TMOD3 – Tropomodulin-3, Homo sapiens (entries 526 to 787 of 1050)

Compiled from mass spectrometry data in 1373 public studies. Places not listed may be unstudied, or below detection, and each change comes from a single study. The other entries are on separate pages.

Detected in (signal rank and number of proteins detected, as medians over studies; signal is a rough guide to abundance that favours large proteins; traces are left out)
urothelial tumoroids [rank 1200 of 3800 (1 study)]
K562 cells [rank 1500 of 6200 (20 studies, middle half 1200 to 1800)]
anus [rank 970 of 2600 (1 study)]
T47D cells [rank 1300 of 4300 (8 studies, middle half 940 to 1500)]
skin-derived mast cells [rank 1200 of 4100 (1 study)]
proximal colon [rank 760 of 1600 (1 study)]
Caco-2 cells [rank 1300 of 4900 (6 studies, 890 to 2100)]
UM-UC-3 cells [rank 1200 of 4100 (2 studies, 1000 to 1500)]
NT2-D1 cells [rank 1300 of 4800 (1 study)]
H4 neuroglioma cells [rank 1100 of 3500 (1 study)]
NCI-H929 cells [rank 1800 of 8500 (1 study)]
A375R cells [rank 1500 of 5600 (1 study)]
distal colon [rank 770 of 1600 (1 study)]
RT-112 cells [rank 990 of 2600 (2 studies, 800 to 1200)]
H1944 cells [rank 1000 of 2700 (1 study)]
pancreatic cancer cells [rank 1600 of 7000 (2 studies, 620 to 2700)]
SW1710 cells [rank 990 of 2500 (1 study)]
KM12SM cells [rank 1600 of 6700 (1 study)]
air-liquid interface bronchial epithelial cultures (Homo sapiens with Rhinovirus C) [rank 860 of 1900 (1 study)]
SaOS-2 cells [rank 1400 of 5400 (2 studies, 1200 to 1700)]
WPMY-1 cells [rank 1100 of 3100 (1 study)]
H4 cells [rank 1400 of 5100 (1 study)]
OMM2.5 cells [rank 1200 of 3400 (1 study)]
RD cells [rank 1800 of 7700 (2 studies, 1400 to 2100)]
H460 cells [rank 1400 of 4800 (2 studies, 730 to 2000)]
terminal ileum [rank 780 of 1500 (1 study)]
Ishikawa cells [rank 1500 of 5400 (2 studies, 1100 to 1800)]
chronic lymphocytic leukemia cells [rank 1200 of 3800 (3 studies, 1200 to 1400)]
RKO cells [rank 1700 of 7000 (5 studies, 1100 to 3500)]
A2780 cells [rank 1600 of 6100 (4 studies, 610 to 2200)]
BT40 cells [rank 1400 of 4600 (1 study)]
LS174T cells [rank 1400 of 4700 (2 studies, 1000 to 1800)]
C-28/I2 cells [rank 1300 of 3800 (1 study)]
NCI-H2030 cells [rank 1500 of 5600 (2 studies, 1200 to 1800)]
EA.hy926 cells [rank 1800 of 7900 (2 studies, 1200 to 2400)]
MNT-1 cells [rank 1500 of 5800 (2 studies, 1300 to 1800)]
MIA PaCa-2 cells [rank 1500 of 5600 (10 studies, middle half 1200 to 1800)]
medulloblastoma [rank 1800 of 7700 (2 studies, 1600 to 2000)]
glioblastoma stem cells [rank 1100 of 2900 (2 studies, 1100 to 1200)]
NCI-H292 cells [rank 1600 of 6000 (1 study)]
tumor pericytes [rank 1500 of 5600 (1 study)]
PEO1 cells [rank 1600 of 6300 (1 study)]
Huh1 cells [rank 1600 of 5900 (2 studies, 1100 to 2000)]
H1299 cells [rank 1800 of 7300 (3 studies)]
NCI-H838 cells [rank 1200 of 3100 (1 study)]
iPSC-derived cardiomyocyte differentiation culture [rank 1400 of 4400 (1 study)]
placenta [rank 930 of 2000 (2 studies, 540 to 1300)]
MEG-01 cells [rank 1800 of 7300 (2 studies, 1500 to 2100)]
stem cell-derived cerebral organoids [rank 1600 of 5600 (1 study)]
143B cells [rank 1400 of 4500 (1 study)]
NUGC cells [rank 990 of 2200 (1 study)]
skin tumor [rank 1700 of 6500 (1 study)]
SW1463 cells [rank 1900 of 8600 (1 study)]
myocardium [rank 1600 of 6000 (1 study)]
Caki-1 cells [rank 980 of 2200 (1 study)]
SH-SY5Y cells [rank 1800 of 7300 (14 studies, middle half 1500 to 2200)]
786-O cells [rank 980 of 2200 (1 study)]
intestine [rank 1000 of 2400 (2 studies, 910 to 1100)]
pancreatic islets [rank 1400 of 4700 (3 studies, 1100 to 2400)]
HEK293 cells [rank 1600 of 6000 (45 studies, middle half 1400 to 1900)]
HEK293T cells [rank 1600 of 5500 (42 studies, middle half 1300 to 2100)]
liver [rank 1500 of 4800 (18 studies, middle half 1300 to 1800)]
testis [rank 1300 of 3900 (2 studies, 1000 to 1600)]
HEK293 Flp-In cells [rank 2000 of 8400 (1 study)]
differentiated neurons [rank 1200 of 3200 (1 study)]
epidermis [rank 1000 of 2200 (2 studies, 600 to 1400)]
HSC-6 cells [rank 1200 of 3200 (1 study)]
SK-HEP-1 cells [rank 1300 of 3600 (1 study)]
OCI cells [rank 1200 of 2900 (1 study)]
adipose-derived stem cells [rank 1200 of 3100 (1 study)]
pluripotent stem cells [rank 1600 of 5600 (1 study)]
drain fluid [rank 840 of 1500 (1 study)]
lung alveoli [rank 900 of 1700 (1 study)]
nasal secretions [rank 820 of 1400 (1 study)]
NCI-H660 cells [rank 2200 of 9500 (1 study)]
HCC1937 cells [rank 1400 of 4100 (1 study)]
medulloblastoma tumor [rank 2000 of 8300 (1 study)]
sperm [rank 1400 of 4000 (5 studies, 710 to 3200)]
ovarian carcinoma [rank 1500 of 4400 (1 study)]
VCaP cells [rank 1800 of 6300 (2 studies, 1600 to 2000)]
liver spheroids [rank 1700 of 5900 (1 study)]
blastocyst [rank 1700 of 5800 (1 study)]
OV81.2 cells [rank 1900 of 7200 (1 study)]
MDA-MB-415 cells [rank 1400 of 4000 (1 study)]
pancreas [rank 1400 of 3600 (6 studies, 1000 to 1800)]
induced neurons [rank 1900 of 6700 (4 studies, 870 to 2600)]
endometrial stromal cells [rank 810 of 1300 (1 study)]
muscle-tendon tissue [rank 1300 of 3000 (1 study)]
saliva (microbial community with Homo sapiens) [rank 770 of 1100 (1 study)]
LNCaP AI cells [rank 1900 of 6700 (1 study)]
transplanted colon organoids [rank 1600 of 4700 (1 study)]
SUIT-2 cells [rank 1200 of 2500 (1 study)]
cytotrophoblast progenitor cells [rank 1300 of 2900 (1 study)]
NB1 cells [rank 2100 of 8300 (2 studies, 1500 to 2700)]
C1R cells [rank 1100 of 2200 (1 study)]
iPSC-derived microglia [rank 1600 of 4800 (4 studies, 1100 to 2000)]
amniotic fluid cells [rank 990 of 1800 (3 studies, 750 to 1200)]
UPMM2 cells [rank 1300 of 3000 (1 study)]
prostate tumor orthograft (Homo sapiens with Mus musculus) [rank 1300 of 3000 (1 study)]
92-1 cells [rank 1300 of 2900 (1 study)]
1411H cells [rank 1100 of 2100 (1 study)]
neural stem cell spheroids [rank 1200 of 2600 (1 study)]
MKN cells [rank 1100 of 2200 (1 study)]
MUTZ-3 cells [rank 1500 of 4200 (1 study)]
midbrain organoids [rank 1900 of 6300 (1 study)]
skeletal muscle [rank 1500 of 3900 (4 studies, 1000 to 2200)]
colon organoids [rank 1400 of 3300 (3 studies, 580 to 1700)]
thrombus [rank 1000 of 1800 (2 studies, 840 to 1200)]
lung airway cells [rank 930 of 1500 (1 study)]
iPSC-derived midbrain dopaminergic neurons [rank 2000 of 6800 (2 studies, 1200 to 2700)]
hepatocytes [rank 1400 of 3500 (7 studies, 1300 to 1700)]
iPSC-derived cardiac cells [rank 2000 of 6800 (1 study)]
CD4+ CAR-T cells [rank 1700 of 5100 (1 study)]
KM12C cells [rank 2000 of 6800 (1 study)]
tumor interstitial fluid [rank 1200 of 2200 (1 study)]
primary hepatocytes [rank 1800 of 5400 (2 studies, 1300 to 2300)]
tumor-associated macrophages [rank 1700 of 4700 (2 studies, 1500 to 1900)]
HepG2 cells [rank 1900 of 5800 (19 studies, middle half 1400 to 2200)]
occipital artery [rank 1600 of 4200 (1 study)]
triple-negative breast cancer cells [rank 1200 of 2300 (1 study)]
OMM2.3 cells [rank 1400 of 3300 (1 study)]
WM-266-4 cells [rank 1200 of 2500 (1 study)]
A673 cells [rank 1900 of 5900 (2 studies, 1500 to 2400)]
imBMEP-A cells [rank 1500 of 3500 (1 study)]
Merkel cell carcinoma xenograft tumor (Homo sapiens with Mus musculus) [rank 2600 of 11000 (1 study)]
sonicate fluid [rank 1300 of 2700 (1 study)]
H1688 cells [rank 1200 of 2200 (1 study)]
Huh7 xenograft tumor (Homo sapiens with Mus musculus) [rank 1700 of 4400 (1 study)]
mural thrombus [rank 1000 of 1700 (1 study)]
right atrium [rank 1800 of 5200 (2 studies, 1700 to 1900)]
heart [rank 1400 of 3200 (2 studies, 1200 to 1600)]
uterine fluid [rank 1200 of 2400 (1 study)]
D283 Med cells [rank 2500 of 9600 (1 study)]
chorionic villi [rank 980 of 1500 (1 study)]
LN-18 cells [rank 1200 of 2300 (1 study)]
duodenum [rank 920 of 1300 (2 studies, 810 to 1000)]
trophectoderm-like cells [rank 2400 of 8600 (1 study)]
visceral adipose tissue [rank 1300 of 2500 (1 study)]
surgical drain fluid [rank 1000 of 1700 (1 study)]
HFE cells [rank 1000 of 1700 (1 study)]
colorectal adenoma [rank 1800 of 5200 (2 studies, 1700 to 1900)]
2102Ep cells [rank 1400 of 3200 (1 study)]
skeletal muscle fibers [rank 1300 of 2400 (1 study)]
lymph node [rank 1100 of 2000 (1 study)]
aortic valve [rank 1600 of 3800 (1 study)]
double-positive cells [rank 1900 of 5800 (1 study)]
CuFi-5 cells [rank 1600 of 3700 (1 study)]
UPMD2 cells [rank 1400 of 3200 (1 study)]
outer annulus fibrosus [rank 1000 of 1500 (1 study)]
meninges [rank 1300 of 2400 (1 study)]
NBL-S cells [rank 1600 of 3900 (1 study)]
GAMG cells [rank 2200 of 7000 (2 studies, 1100 to 3200)]
LNCaP cells [rank 1600 of 4000 (7 studies, 1000 to 2600)]
vertebra [rank 2000 of 5700 (1 study)]
MO3.13 cells [rank 1300 of 2600 (2 studies, 600 to 2000)]
SCC-25 cells [rank 1500 of 3300 (1 study)]
ChiPS4 cells [rank 1600 of 3900 (1 study)]
glioblastoma tumor [rank 1500 of 3100 (1 study)]
HepaRG cells [rank 1200 of 2000 (2 studies, 1100 to 1300)]
podocytes [rank 1400 of 2700 (2 studies, 800 to 1900)]
B cells [rank 1400 of 2900 (3 studies, 890 to 1700)]
rectal cancer [rank 1700 of 4000 (1 study)]
myospheres [rank 1300 of 2500 (1 study)]
decidua [rank 1200 of 1900 (1 study)]
fibroblasts (Homo sapiens with Human betaherpesvirus 5) [rank 2200 of 6900 (1 study)]
SF188 cells [rank 1400 of 2800 (1 study)]
hepatocyte spheroids [rank 1500 of 3200 (3 studies, 1200 to 1800)]
neuroblastoma cells [rank 1300 of 2300 (2 studies, 540 to 2100)]
differentiated neural progenitor cells [rank 2100 of 5900 (1 study)]
thyroid [rank 1200 of 2000 (2 studies, 1200 to 1300)]
epidermal keratinocytes [rank 1500 of 2900 (3 studies, 650 to 1600)]
QBI-293 cells [rank 2300 of 7000 (1 study)]
Flp-In T-REx 293 cells [rank 2600 of 8300 (1 study)]
CD8+ T cell clones [rank 1500 of 2800 (1 study)]
HBLAK cells [rank 1400 of 2400 (1 study)]
HEL cells [rank 2100 of 5500 (1 study)]
brown adipocytes [rank 1600 of 3100 (1 study)]
adrenal gland [rank 2300 of 6300 (3 studies, 2100 to 2900)]
metastatic tumor [rank 1300 of 2100 (1 study)]
frontal lobe [rank 1600 of 2900 (1 study)]
prostate [rank 1500 of 2500 (3 studies, 660 to 1600)]
HFF cells infected with parasites (Toxoplasma gondii with Homo sapiens) [rank 1800 of 4000 (1 study)]
NLF cells [rank 1800 of 3600 (1 study)]
SK-MEL-2 cells [rank 2400 of 6600 (1 study)]
451Lu cells [rank 1900 of 4000 (1 study)]
RMG-1 cells [rank 1500 of 2500 (1 study)]
neurons [rank 2300 of 5800 (1 study)]
metastatic pancreatic ductal adenocarcinoma tumor [rank 2500 of 7000 (1 study)]
SU-DIPGXIII cells [rank 1600 of 2600 (1 study)]
nasal mucosa [rank 1900 of 4000 (1 study)]
NCI-H23 cells [rank 2300 of 5400 (2 studies, 1600 to 2900)]
HFE145 cells [rank 1500 of 2400 (1 study)]
cortical organoids [rank 2200 of 4900 (4 studies, 1000 to 2900)]
pancreatic β-like cell spheroids [rank 1500 of 2400 (1 study)]
left atrium [rank 2300 of 5300 (1 study)]
HEK293T cells (Homo sapiens with Severe acute respiratory syndrome coronavirus 2) [rank 2300 of 5200 (1 study)]
germinal vesicle oocytes [rank 2400 of 6000 (1 study)]
intracellular in epithelial cells (Pseudomonas aeruginosa with Homo sapiens) [rank 2100 of 4200 (1 study)]
OVSAHO cells [rank 2200 of 5000 (1 study)]
bone marrow plasma cells [rank 2000 of 3900 (1 study)]
BE(2)-C cells [rank 2400 of 5400 (2 studies, 2300 to 2400)]
K029A cells [rank 2600 of 6600 (1 study)]
HD-MB03 cells [rank 2100 of 4300 (2 studies, 1800 to 2500)]
high-grade glioma [rank 2200 of 4600 (1 study)]
SK-N-BE(2) cells [rank 2600 of 6600 (2 studies, 2200 to 3100)]
Expi293F cells [rank 1900 of 3400 (1 study)]
left ventricle [rank 2300 of 5000 (5 studies, 2200 to 2800)]
dental plaque (microbial community with Homo sapiens) [rank 1600 of 2500 (1 study)]
LUHMES cells [rank 2300 of 4700 (2 studies, 2100 to 2400)]
C3A cells [rank 1900 of 3400 (1 study)]
stem cell-derived cardiomyocyte aggregates [rank 2100 of 4000 (1 study)]
skull [rank 2400 of 5100 (1 study)]
SupT1 cells [rank 1600 of 2300 (1 study)]
SK-N-BE(2)-C cells [rank 2300 of 4700 (1 study)]
CHME3 cells [rank 2100 of 3800 (1 study)]
heart left ventricle [rank 2800 of 6800 (2 studies, 2700 to 2900)]
placenta barrier model [rank 2800 of 7000 (1 study)]
pelvis [rank 2500 of 5400 (1 study)]
MKL-1 cells (Homo sapiens with Merkel cell polyomavirus) [rank 2100 of 3900 (1 study)]
Huh-7 Lunet cells [rank 1800 of 2700 (1 study)]
paraganglioma [rank 2000 of 3500 (1 study)]
temporal artery [rank 2200 of 4200 (1 study)]
LGG275 astrocytoma cells [rank 2500 of 5300 (1 study)]
HEK293A cells [rank 2300 of 4400 (1 study)]
UPMM3 cells [rank 2000 of 3200 (1 study)]
pheochromocytoma cells [rank 2100 of 3600 (1 study)]
pelvis bone marrow [rank 2700 of 5500 (1 study)]
white matter [rank 2600 of 5200 (2 studies, 2300 to 2900)]
colon submucosa/wall [rank 2000 of 3000 (1 study)]
HSMM-C3 cells [rank 2400 of 4100 (1 study)]
PeTa cells [rank 2300 of 3700 (1 study)]
KM12L4a cells [rank 2800 of 5600 (1 study)]
SK-MEL-239 cells [rank 2600 of 4700 (1 study)]
patient-derived glioblastoma cells [rank 2400 of 4100 (1 study)]
SCaBER cells [rank 2900 of 5400 (1 study)]
WaGa cells (Homo sapiens with Merkel cell polyomavirus) [rank 2500 of 4200 (1 study)]
diffuse intrinsic pontine glioma cells [rank 2500 of 3800 (1 study)]
2-cell embryo [rank 3100 of 6100 (1 study)]
OV231 cells [rank 3400 of 7200 (1 study)]
anterior lens capsule [rank 3000 of 5500 (1 study)]
endometrium [rank 2600 of 4000 (1 study)]
cultured adipocytes [rank 3200 of 6000 (1 study)]
interventricular septum [rank 3100 of 5400 (1 study)]
iPSC-derived dopaminergic neurons [rank 3900 of 8800 (1 study)]
prefrontal cortex [rank 3900 of 8500 (1 study)]
iPSC-derived neurons [rank 3500 of 6900 (5 studies, 1100 to 5600)]
hippocampus [rank 2800 of 4500 (2 studies, 2700 to 3000)]
SK-N-BE(2) cells (Homo sapiens with Human alphaherpesvirus 3) [rank 3200 of 5600 (1 study)]
thoracic aorta [rank 3600 of 6800 (1 study)]
brain [rank 3300 of 5700 (2 studies, 3100 to 3500)]
vertebra bone marrow [rank 3400 of 5400 (1 study)]
Mast97 cells [rank 4600 of 8700 (1 study)]
soleus muscle [rank 4000 of 5800 (1 study)]
KCNR cells [rank 5200 of 8700 (1 study)]
MAST109 cells [rank 5200 of 8700 (1 study)]

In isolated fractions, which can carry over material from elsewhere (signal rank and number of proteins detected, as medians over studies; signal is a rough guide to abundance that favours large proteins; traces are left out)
MCF-12F cells, mitochondria [rank 48 of 2100 (1 study)]
MDA-MB-231 cells, mitochondria [rank 110 of 2100 (1 study)]
T47D cells, mitochondria [rank 180 of 2100 (1 study)]
myotubes, culture medium [rank 210 of 2500 (1 study)]
podocytes, integrin adhesion complexes [rank 85 of 320 (1 study)]
liver, RIPA-insoluble fraction [rank 200 of 1600 (1 study)]
engineered vascular tissue, ECM-enriched extract (guanidine) [rank 490 of 7800 (1 study)]